Protein content of uninjured pig articular cartilage explants in culture (1 to 258 of 516)

Articular cartilage was taken from the load-bearing areas of the femoral condyles of 8-week-old female pigs, excluding the calcified layer, and punched into discs. These uninjured explants were kept in culture for a week, then moved to medium with heavy-isotope arginine and lysine for a further week, so that newly made proteins carry the heavy label. The amounts given here combine old (light) and newly made (heavy) protein.

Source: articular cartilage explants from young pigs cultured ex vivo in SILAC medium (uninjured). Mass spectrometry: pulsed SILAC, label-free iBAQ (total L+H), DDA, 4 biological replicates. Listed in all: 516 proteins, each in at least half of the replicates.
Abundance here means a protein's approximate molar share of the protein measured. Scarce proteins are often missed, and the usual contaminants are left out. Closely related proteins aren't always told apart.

Collagen type II alpha 1 chain (COL2A1): 52%; Matrilin 3 (MATN3): 5.1%; Cartilage oligomeric matrix protein (COMP): 4.6%; LAM_G_DOMAIN domain-containing protein (COL9A1): 3.6%; Biglycan (BGN): 2.6%; Uncharacterized protein (COL9A3): 2.5%; Matrilin 1 (MATN1): 2.3%; Fibromodulin (FMOD): 2%; Uncharacterized protein (COL9A2): 1.9%; Collagen type XI alpha 2 chain (COL11A2): 1.5%; Prolargin (PRELP): 1.5%; Histone H4 (P62802): 1.4%.
Hyaluronan and proteoglycan link protein 1 (HAPLN1): 1.3%; Collagen type XI alpha 1 chain (COL11A1): 1.1%; Histone H2A (H2AC12): 1%; Thrombospondin 1 (THBS1): 0.73%; Aggrecan core protein (ACAN): 0.7%; Histone H2B (H1-3): 0.49%; 2-phospho-D-glycerate hydro-lyase (ENO1): 0.48%; Chondroadherin (CHAD): 0.48%; Glyceraldehyde-3-phosphate dehydrogenase (GAPDH): 0.46%; Fibulin 7 (FBLN7): 0.44%; Decorin (DCN): 0.41%; Chondromodulin (CNMD): 0.41%.
Collagen-binding protein (SERPINH1): 0.4%; Histone H3.3 (H3-3A): 0.34%; Peroxiredoxin-6 (PRDX6): 0.32%; Actin alpha 2, smooth muscle (ACTA2): 0.32%; Lysozyme C-1 (LYZ): 0.31%; Leukocyte cell-derived chemotaxin-2 (LECT2): 0.28%; C-type lectin domain family 3 member A (CLEC3A): 0.27%; Cytoskeleton associated protein 4 (CKAP4): 0.25%; Elongation factor 1-alpha (EEF1A1): 0.21%; Frizzled-related protein 1 (FRZB): 0.19%; Vimentin (VIM): 0.18%; Fibronectin (FN1): 0.17%.
MIA SH3 domain containing (MIA): 0.15%; Annexin (ANXA5): 0.14%; SPARC (SPARC): 0.14%; Collagen triple helix repeat containing 1 (CTHRC1): 0.13%; Peptidyl-prolyl cis-trans isomerase A (PPIA): 0.13%; Peptidyl-prolyl cis-trans isomerase (PPIB): 0.12%; Epiphycan (EPYC): 0.12%; Phosphoglycerate kinase 1 (PGK1): 0.12%; Sushi repeat-containing protein SRPX2 (SRPX2): 0.11%; Collagen type XVI alpha 1 chain (COL16A1): 0.11%; Lysyl oxidase homolog (LOXL2): 0.1%; Actin, cytoplasmic 1 (ACTB): 0.1%.
Protein disulfide-isomerase (P4HB): 0.098%; Matrilin 4 (MATN4): 0.093%; L-lactate dehydrogenase A chain (LDHA): 0.093%; Ribonuclease 4 (RNASE4): 0.091%; Multifunctional fusion protein (PKM): 0.089%; Lactadherin (MFGE8): 0.089%; Protein disulfide isomerase family A member 6 (PDIA6): 0.086%; Triosephosphate isomerase (TPI1): 0.086%; Collagen type XII alpha 1 chain (COL12A1): 0.084%; Phosphoglycerate mutase (PGAM1): 0.082%; Annexin A2 (ANXA2): 0.082%; Maillard deglycase (PARK7): 0.081%.
EGF like repeats and discoidin domains 3 (EDIL3): 0.081%; Ubiquitin-ribosomal protein eL40 fusion protein (UBA52/UBC): 0.078%; Vitrin (VIT): 0.078%; Heparan sulfate proteoglycan 2 (HSPG2): 0.076%; Large ribosomal subunit protein eL22 (RPL22): 0.076%; Large ribosomal subunit protein P2 (RPLP2): 0.073%; Gremlin (GREM1): 0.071%; Collagen type I alpha 1 chain (COL1A1): 0.067%; Collagen type III alpha 1 chain (COL3A1): 0.065%; Tenascin (TNC): 0.064%; Tubulin alpha-1B chain (TUBA1B): 0.063%; Collagen type XIV alpha 1 chain (COL14A1): 0.063%.
Glutathione S-transferase P (GSTP1): 0.059%; 3-phosphoadenosine-5-phosphosulfate synthase (PAPSS2): 0.059%; Chitinase-3-like protein 1 (CHI3L1): 0.059%; CD9 antigen (CD9): 0.055%; 40S ribosomal protein S8 (RPS8): 0.055%; Small ribosomal subunit protein uS10 (RPS20): 0.055%; 78 kDa glucose-regulated protein (HSPA5): 0.054%; Collagen type VI alpha 2 chain (COL6A2): 0.053%; Endoplasmin (HSP90B1): 0.053%; Small ribosomal subunit protein uS4 (RPS9): 0.052%; Large ribosomal subunit protein eL18 (RPL18): 0.051%; Nidogen 2 (NID2): 0.05%.
Large ribosomal subunit protein eL27 (RPL27): 0.048%; Heat shock protein HSP 90-alpha (HSP90AA1): 0.047%; Serpin family E member 2 (SERPINE2): 0.046%; UDP-glucose 4-epimerase (GALE): 0.044%; Glutamine--fructose-6-phosphate transaminase (isomerizing) (GFPT1): 0.043%; Lysyl oxidase homolog (LOXL3): 0.043%; 60S ribosomal protein L7a (RPL7A): 0.043%; Reticulocalbin 3 (RCN3): 0.043%; Complement C1q C chain (C1QC): 0.042%; 60S ribosomal protein L27a (RPL27A): 0.041%; Chemerin (RARRES2): 0.04%; Collagen type X alpha 1 chain (COL10A1): 0.04%.
Uncharacterized protein (HSPA8): 0.039%; Calumenin (CALU): 0.039%; Matrix Gla protein (MGP): 0.039%, seen in 3 of 4; Small ribosomal subunit protein uS3 (RPS3): 0.038%; 40S ribosomal protein S6 (RPS6): 0.038%; Lysozyme C-3 (P12069): 0.036%, seen in 2 of 4; Tubulin beta chain (TUBB): 0.036%; Ribosomal protein L23a (RPL23A): 0.036%; Thrombospondin 2 (THBS2): 0.035%, seen in 3 of 4; Histone H1.0 (H1-0): 0.035%; Procollagen-lysine 5-dioxygenase (PLOD2): 0.035%; Collagen type VI alpha 3 chain (COL6A3): 0.034%.
GTP-binding nuclear protein Ran (RAN): 0.034%; Gelsolin (GSN): 0.033%; Peroxiredoxin-1 (PRDX1): 0.033%; Protein disulfide-isomerase (PDIA3): 0.032%; 40S ribosomal protein S25 (RPS25): 0.032%; Chondroadherin like (CHADL): 0.031%; 14-3-3 protein zeta/delta (YWHAZ): 0.03%; 60S ribosomal protein L18a (RPL18A): 0.03%; Peptidylprolyl isomerase (FKBP11): 0.029%; Moesin (MSN): 0.029%, seen in 3 of 4; Uncharacterized protein (COL6A1): 0.029%; Annexin (ANXA8): 0.028%.
Calreticulin (CALR): 0.027%; Large ribosomal subunit protein uL10 (RPLP0): 0.027%; Cofilin-1 (CFL1): 0.027%; Small ribosomal subunit protein uS2 (RPSA): 0.026%; Uncharacterized protein (SRPX): 0.026%; Large ribosomal subunit protein eL32 (RPL32): 0.026%; Small ribosomal subunit protein eS19 (RPS19): 0.026%; Elongation factor 1-beta (EEF1B): 0.026%; 60S ribosomal protein L4 (RPL4): 0.026%; Prelamin-A/C (LMNA): 0.026%; Large ribosomal subunit protein eL6 (RPL6): 0.025%; SPARC related modular calcium binding 2 (SMOC2): 0.025%.
Procollagen-proline 4-dioxygenase (P4HA1): 0.025%; Cytokine like 1 (CYTL1): 0.025%; 60S ribosomal protein L5 (RPL5): 0.025%; Apolipoprotein D (APOD): 0.025%; Heat shock 70 kDa protein 1B (HSPA1B/HSPA1A): 0.023%; NADH-cytochrome b5 reductase 3 (CYB5R3): 0.023%; Dolichyl-diphosphooligosaccharide--protein glycosyltransferase 48 kDa subunit (DDOST): 0.023%; Ribosomal protein L19 (RPL19): 0.023%, seen in 3 of 4; Hemoglobin subunit alpha (HBA): 0.022%; Eukaryotic translation elongation factor 2 (EEF2): 0.022%; 40S ribosomal protein S4 (RPS4X): 0.021%; 60S ribosomal protein L30 (RPL30): 0.021%.
Protein transport protein Sec61 subunit beta (SEC61B): 0.021%; Thrombospondin 3 (THBS3): 0.021%; Uncharacterized protein (PEBP1): 0.021%; TRASH domain-containing protein (RPL24): 0.021%; L-lactate dehydrogenase B chain (LDHB): 0.021%; 60S ribosomal protein L35a (RPL35A): 0.02%; Hyaluronan and proteoglycan link protein 3 (HAPLN3): 0.02%; Large ribosomal subunit protein eL15 (RPL15): 0.02%; UDP-glucose 6-dehydrogenase (UGDH): 0.02%; Myosin light polypeptide 6 (MYL6): 0.019%; Fructose-bisphosphate aldolase (ALDOA): 0.019%; 60S ribosomal protein L13 (RPL13): 0.019%.
14_3_3 domain-containing protein (CRK): 0.019%; Peroxiredoxin-2 (PRDX2): 0.019%; Large ribosomal subunit protein eL34 (RPL34): 0.019%, seen in 3 of 4; Rho GDP dissociation inhibitor alpha (ARHGDIA): 0.019%; Ribosomal protein L7 (RPL7): 0.018%; 40S ribosomal protein S27 (RPS27): 0.018%; Angiogenin (ANG): 0.017%; Heat shock protein family B (small) member 6 (HSPB6): 0.017%, seen in 3 of 4; Profilin (PFN1): 0.017%; Heterogeneous nuclear ribonucleoproteins A2/B1 (HNRNPA2B1): 0.017%; Small ribosomal subunit protein RACK1 (RACK1): 0.016%; Rab GDP dissociation inhibitor (GDI2): 0.016%.
Peroxiredoxin-4 (PRDX4): 0.016%; Adseverin (SCIN): 0.016%; Small ribosomal subunit protein uS9 (RPS16): 0.015%; Small ribosomal subunit protein eS12 (RPS12): 0.015%; C-type lectin domain family 3 member B (CLEC3B): 0.015%; Dolichyl-diphosphooligosaccharide--protein glycosyltransferase subunit 1 (RPN1): 0.015%; Dolichyl-diphosphooligosaccharide--protein glycosyltransferase subunit 2 (RPN2): 0.015%; TPR_REGION domain-containing protein (ST13): 0.015%; Dolichyl-diphosphooligosaccharide--protein glycosyltransferase subunit DAD1 (DAD1): 0.015%; Thioredoxin (TXN): 0.015%; 60S ribosomal protein L12 (RPL12): 0.015%; Complement C1q subcomponent subunit A (C1QA): 0.015%.
Melanotransferrin (MELTF): 0.015%; Cartilage intermediate layer protein 2 (CILP2): 0.014%; Large ribosomal subunit protein uL5 (RPL11): 0.014%; Folate binding protein (FOLR2): 0.014%; Elongation factor 1-gamma (EEF1G): 0.014%; Uncharacterized protein (PAQR9): 0.013%; Clusterin (CLU): 0.013%; Nucleoside diphosphate kinase B (NME2): 0.013%; Collagen type I alpha 2 chain (COL1A2): 0.013%; Small ribosomal subunit protein eS17 (RPS17): 0.013%; Annexin A4 (ANXA4): 0.012%; UTP--glucose-1-phosphate uridylyltransferase (UGP2): 0.012%.
Cadherin 1 (CDH1): 0.012%; 40S ribosomal protein S15a (RPS15A): 0.012%; 14-3-3 protein theta (YWHAQ): 0.012%; Uncharacterized protein (SEC22B): 0.011%; Large ribosomal subunit protein eL14 (RPL14): 0.011%, seen in 3 of 4; Large ribosomal subunit protein uL16 (RPL10): 0.011%, seen in 3 of 4; Reticulocalbin 2 (RCN2): 0.011%; Heat shock protein beta-1 (HSPB1): 0.01%; Protein disulfide-isomerase (PDIA4): 0.01%; Large ribosomal subunit protein eL31 (RPL31): 0.0099%, seen in 3 of 4; RAB2A, member RAS oncogene family (RAB2A): 0.0097%; 40S ribosomal protein S11 (RPS11): 0.0097%.
Microfibril associated protein 2 (MFAP2): 0.0095%; Saposin B-type domain-containing protein (CNPY2): 0.0094%; Reticulocalbin-1 (RCN1): 0.0093%; Procollagen-proline 4-dioxygenase (P4HA2): 0.0093%; ATP synthase F(1) complex subunit alpha, mitochondrial (ATP5F1A): 0.0093%; Malate dehydrogenase, cytoplasmic (MDH1): 0.009%; 40S ribosomal protein S2 (RPS2): 0.0089%, seen in 3 of 4; Annexin (ANXA6): 0.0089%; ADP ribosylation factor 4 (ARF4): 0.0088%; Signal sequence receptor subunit delta (SSR4): 0.0087%; Heterogeneous nuclear ribonucleoprotein U (HNRNPU): 0.0087%; UMP-CMP kinase (CMPK1): 0.0086%, seen in 3 of 4.
Tropomyosin alpha-3 chain (TPM3): 0.0086%; Ras homolog family member A (RHOA): 0.0085%, seen in 3 of 4; Peptidylprolyl isomerase (FKBP9): 0.0085%; Actinin alpha 4 (ACTN4): 0.0085%; Calnexin (CANX): 0.0084%; Dynein light chain (DYNLL1): 0.0083%; Non-selective voltage-gated ion channel VDAC2 (VDAC2): 0.008%; Nucleolin (NCL): 0.008%; Transforming growth factor-beta-induced protein ig-h3 (TGFBI): 0.0079%; 40S ribosomal protein S3a (RPS3A): 0.0078%; Signal sequence receptor subunit alpha (SSR1): 0.0077%; Small ribosomal subunit protein eS26 (RPS26): 0.0075%, seen in 2 of 4.
Kinesin light chain 2 (KLC2): 0.0075%; UBC core domain-containing protein (UBE2N): 0.0073%, seen in 3 of 4; ATP-dependent 6-phosphofructokinase (PFKP): 0.0073%; Tubulin beta chain (TUBB4B): 0.0072%; Malectin domain-containing protein (CABP1): 0.0072%; Ornithine--oxo-acid aminotransferase (OAT): 0.0071%; Small ribosomal subunit protein uS13 (RPS18): 0.0071%, seen in 3 of 4; Pyrroline-5-carboxylate reductase (PYCR1): 0.007%; Acidic leucine-rich nuclear phosphoprotein 32 family member A (ANP32A): 0.007%, seen in 3 of 4; Matrilin 2 (MATN2): 0.0069%; Coiled-coil domain containing 80 (CCDC80): 0.0069%; Small COPII coat GTPase SAR1A (SAR1A/SAR1B): 0.0068%.
Large ribosomal subunit protein uL13 (RPL13A): 0.0067%; Angiopoietin like 2 (ANGPTL2): 0.0066%; Collagen type VIII alpha 1 chain (COL8A1): 0.0065%; Uncharacterized protein (YWHAG): 0.0065%; Uncharacterized protein (RAB6A): 0.0065%; Mimecan (OGN): 0.0064%; Procollagen C-endopeptidase enhancer (PCOLCE): 0.0063%; Transmembrane emp24 domain-containing protein 7 (TMED7): 0.0063%, seen in 3 of 4; Basigin (BSG): 0.0063%; Peroxiredoxin-5 (PRDX5): 0.0062%; Heterogeneous nuclear ribonucleoprotein D (HNRNPD): 0.0062%; 60S ribosomal protein L17 (RPL17): 0.0062%.
Uncharacterized protein (ARPC4): 0.0062%, seen in 3 of 4; HATPase_c domain-containing protein (HSP90AB1): 0.006%; Dolichyl-diphosphooligosaccharide--protein glycotransferase (STT3A): 0.006%; EGF containing fibulin extracellular matrix protein 2 (EFEMP2): 0.0059%; Procollagen-proline 3-dioxygenase (P3H1): 0.0058%; Complement C1q B chain (C1QB): 0.0058%.

Type II collagen dominates, followed by cartilage matrix proteins such as matrilin-3, COMP, the type IX and XI collagen chains, the link protein HAPLN1, and small leucine-rich proteoglycans (biglycan, fibromodulin, prolargin, decorin). Aggrecan ranks below several of these, possibly because its heavily glycosylated core protein yields relatively few measurable peptides. Glycolytic enzymes such as enolase and GAPDH, together with histones, reflect the sparse chondrocytes embedded in the matrix. The values are each protein's share of the total molar protein measured, not absolute amounts.